Title: Effect of 11 Gy total-body irradiation on mouse colon metabolites (positive-mode LC-MS)

Saline-infused mice were exposed to 11 Gy of total-body cesium-137 gamma radiation, split into two doses 3 hours apart, and compared with unirradiated mice. Colons were sampled four days after exposure. This dose is lethal and severely damages both bone marrow and intestinal crypts.

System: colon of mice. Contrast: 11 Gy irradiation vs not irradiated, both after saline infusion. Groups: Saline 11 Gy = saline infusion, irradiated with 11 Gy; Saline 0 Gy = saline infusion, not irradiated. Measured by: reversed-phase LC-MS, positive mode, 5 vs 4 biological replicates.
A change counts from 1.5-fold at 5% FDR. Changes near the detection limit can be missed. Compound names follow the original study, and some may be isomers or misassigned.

Of 106 compounds compared, 16 were higher and 8 lower in “Saline 11 Gy” than in “Saline 0 Gy”.

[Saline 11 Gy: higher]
• Nicotinic acid [28-fold, 5/5 agree, q=0.004]
• Indoxyl [12-fold, 5/5 agree, q=0.003]
• Kynurenine [11-fold, 5/5 agree, q=0.0007]
• Inosine [6.3-fold, 5/5 agree, q=0.005]
• CAR 4:0 [5.7-fold, 5/5 agree, q=0.002]
• Adenosine [5.5-fold, 5/5 agree, q=0.0007]
• Hypotaurine [5.3-fold, 5/5 agree, q=0.0007]
• Putrescine [4.5-fold, 5/5 agree, q=0.03]
• Pyridoxal [4.3-fold, 5/5 agree, q=0.04]
• Guanosine [4.2-fold, 5/5 agree, q=0.0007]
• Adenine [3.9-fold, 5/5 agree, q=0.002]
• CAR 5:0 [3.8-fold, 5/5 agree, q=0.006]
• Cytosine [3.3-fold, 5/5 agree, q=0.002]
• Kynurenic acid [3.2-fold, 5/5 agree, q=0.05]
• Pantetheine 4'-phosphate [2.2-fold, 5/5 agree, q=0.02]
• Phosphoserine [1.8-fold, 5/5 agree, q=0.04]

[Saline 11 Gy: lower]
• CAR 10:0 [8.8-fold, 5/5 agree, q=0.04]
• CAR 10:0;OH [2.4-fold, 5/5 agree, q=0.02]
• Asparagine [2.4-fold, 5/5 agree, q=0.04]
• Tryptophan [2.1-fold, 5/5 agree, q=0.02]
• Dimethylglycine [1.9-fold, 5/5 agree, q=0.04]
• Nicotinamide [1.7-fold, 5/5 agree, q=0.05]
• Histidine [1.7-fold, 5/5 agree, q=0.05]
• Proline [1.6-fold, 5/5 agree, q=0.008]

Kynurenine rises while tryptophan falls, which points to increased flux down the kynurenine pathway. Indoxyl, nicotinic acid, purine nucleosides, putrescine and short-chain acylcarnitines are also higher. Decanoylcarnitine and its hydroxylated form drop, as do several amino acids.